**Drosophila melanogaster testes: germline CG13901 (DPCD) knockdown versus control RNAi line**

CG13901 encodes the fly homologue of DPCD ('deleted in primary ciliary dyskinesia'), a gene named for a mouse deletion that causes defects of motile cilia. It was knocked down in the male germline of fruit flies with the Bam-Gal4 driver and compared with a control line of the same KK RNAi background. Whole testes were analysed by label-free mass spectrometry.

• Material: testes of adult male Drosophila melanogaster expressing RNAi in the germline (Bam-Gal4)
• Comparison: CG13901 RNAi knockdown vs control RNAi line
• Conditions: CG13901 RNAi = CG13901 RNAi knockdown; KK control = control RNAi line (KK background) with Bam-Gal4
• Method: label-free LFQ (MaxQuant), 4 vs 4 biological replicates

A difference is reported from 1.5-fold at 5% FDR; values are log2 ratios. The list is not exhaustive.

Of 5520 proteins tested, none was higher and 2 lower in “CG13901 RNAi” than in “KK control”.

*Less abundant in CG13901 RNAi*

| Symbol | Protein id | Protein name | Log2 fold change | Same direction in |
| --- | --- | --- | --- | --- |
| Dmel\CG13901 | Q9W0M5 | Protein DPCD | -10.0 | 2/2 |
| 15878 | Q9W041 | AT18493p | -4.9 | 3/3 |

DPCD itself falls to near or below detection. The uncharacterised AT18493p is also clearly reduced. Very large fold changes can reflect values filled in at the low end for proteins that are not detected.